Kynurenine--oxoglutarate transaminase 1 (Kyat1) in Rattus norvegicus

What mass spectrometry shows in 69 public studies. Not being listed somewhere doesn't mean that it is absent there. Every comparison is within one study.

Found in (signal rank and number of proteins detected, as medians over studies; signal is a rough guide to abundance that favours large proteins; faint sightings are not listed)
- kidney tubules	rank 320 of 5900 (1 study)
- kidney	rank 420 of 4000 (6 studies, 220 to 590)
- urine	rank 400 of 1900 (1 study)
- glomerulus	rank 780 of 6200 (1 study)
- PC12 cells	rank 730 of 3600 (3 studies, 170 to 1100)
- spinal cord	rank 1000 of 5500 (4 studies, 570 to 2000)
- right ventricle	rank 1100 of 5300 (1 study)
- liver	rank 900 of 3300 (13 studies, middle half 870 to 1100)
- left ventricle	rank 1200 of 5400 (1 study)
- heart	rank 1100 of 4000 (11 studies, middle half 980 to 1300)
- frontal cortex	rank 1400 of 5800 (2 studies, 920 to 1900)
- visual cortex	rank 850 of 1900 (1 study)
- right atrium	rank 1500 of 5700 (1 study)
- thymus	rank 1300 of 3800 (1 study)
- left atrium	rank 1600 of 5600 (1 study)
- plantaris muscle	rank 740 of 1100 (1 study)
- primary hepatocytes	rank 1000 of 2200 (1 study)
- heart ventricle	rank 1000 of 2100 (1 study)
- lateral septum	rank 1400 of 3800 (1 study)
- cultured neuronal cells	rank 1900 of 6300 (1 study)
- muscle	rank 910 of 1400 (1 study)
- trigeminal ganglion	rank 1800 of 4800 (1 study)
- cardiomyocytes	rank 1900 of 5500 (1 study)
- cerebellum molecular layer	rank 1900 of 5100 (1 study)
- cochlea	rank 1200 of 2000 (1 study)
- skeletal muscle	rank 1200 of 1700 (1 study)
- heart left ventricle	rank 1600 of 3300 (4 studies, 1100 to 1900)
- neurointermediate lobe of pituitary	rank 2500 of 7000 (1 study)
- medial prefrontal cortex	rank 2000 of 4500 (1 study)
- spleen	rank 1600 of 2600 (1 study)
- brain	rank 1700 of 2800 (5 studies, 1700 to 2000)
- spermatids	rank 2100 of 4200 (1 study)
- cerebellar white matter	rank 2300 of 4900 (1 study)
- neocortex	rank 1900 of 3300 (1 study)
- testis	rank 1800 of 3000 (4 studies, 1500 to 2600)
- ovary	rank 1600 of 2300 (1 study)
- spermatocytes	rank 2200 of 4300 (1 study)
- hippocampus	rank 2400 of 4800 (7 studies, 1600 to 3200)
- INS-1E cells	rank 3700 of 10000 (1 study)
- Sertoli cells	rank 2500 of 4400 (1 study)
- medial amygdala	rank 2500 of 4500 (1 study)
- submandibular gland	rank 2700 of 4700 (1 study)
- cerebral cortex	rank 2500 of 3900 (1 study)
- primitive heart tube	rank 4100 of 7100 (1 study)
- heart primordium	rank 4500 of 7200 (1 study)
- bone marrow mesenchymal stromal cells	rank 4900 of 7300 (1 study)

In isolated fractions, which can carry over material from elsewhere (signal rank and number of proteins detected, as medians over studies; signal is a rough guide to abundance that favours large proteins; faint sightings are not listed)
- outer renal cortex, depleted of abundant proteins	rank 120 of 1500 (1 study)
- juxtamedullary renal cortex, depleted of abundant proteins	rank 140 of 1500 (1 study)
- INS-1E cells, cytoplasm	rank 1800 of 6800 (1 study)
- frontal cortex, synaptosomes	rank 1900 of 6700 (1 study)

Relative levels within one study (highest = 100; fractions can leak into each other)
- kidney 100, liver 24, skeletal muscle 9, heart 9, down to lung 3
- kidney 100, testis 11, skeletal muscle 9, lung 6
- kidney 100, liver 21, brain 18, testis 14
- fractions of INS-1E cells: cytoplasm 100, whole 41, membranes 9, nucleus 5

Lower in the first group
- angiotumoroid (tumor cells plus microvascular fragments) vs tumor cell spheroid [angiotumoroids of primary rat breast tumor cells co-cultured with adipose-derived microvascular fragments in low-attachment culture vs spheroids of primary rat breast tumor cells grown in low-attachment culture]: 2× (n=4)
- angiotumoroid (tumor cells plus microvascular fragments) vs microvascular fragment spheroid [angiotumoroids of primary rat breast tumor cells co-cultured with adipose-derived microvascular fragments in low-attachment culture vs spheroids of rat adipose-derived microvascular fragments grown in low-attachment culture]: 1.7× (n=4)
- bile acid diet (1% w/w, 10 days) vs control diet [colonic epithelial cells isolated from male Wistar Munich rats]: 1.7× (n=5)
- spontaneously hypertensive vs Wistar Kyoto rats, both 30 weeks old [frontal cortex of 30-week-old rats]: 1.8× (n=4)
- spontaneously hypertensive vs Wistar Kyoto rats, both 40 weeks old [frontal cortex of 40-week-old rats]: 1.8× (n=4)
- Tbx18 transduction vs GFP transduction [neonatal rat ventricular myocytes in culture]: 1.4× (n=5)

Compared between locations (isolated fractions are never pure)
- cytoplasm vs total lysate [Rattus norvegicus INS-1E cells]: 1.9× higher (n=3)
- membrane fraction vs total lysate [Rattus norvegicus INS-1E cells]: 5× lower (n=3)
- nucleus vs total lysate [Rattus norvegicus INS-1E cells]: 8.5× lower (n=3)
- kidney vs lung [Rattus norvegicus]: 37× higher (n=8, technical repeats)
- kidney vs liver [Rattus norvegicus]: 3.7× higher (n=3)
- tubules vs glomeruli, after ex vivo perifusion [Rattus norvegicus]: 3× higher (n=3)
- left atrium vs left ventricle [heart tissue of rats]: 1.8× lower (n=3)
- liver vs brain [Rattus norvegicus]: 2.8× higher (n=8, technical repeats)
- lung vs kidney [Rattus norvegicus]: 19× lower (n=4)
- skeletal muscle vs liver, both fresh frozen [Rattus norvegicus]: 1.5× lower (n=4)
- right atrium vs right ventricle [heart tissue of rats]: 1.7× lower (n=3)
- leg muscle vs kidney [Rattus norvegicus]: 9.8× lower (n=4)
- testis vs liver, both fresh frozen [Rattus norvegicus]: 2.9× lower (n=4)
- testis vs kidney [Rattus norvegicus]: 8.9× lower (n=4)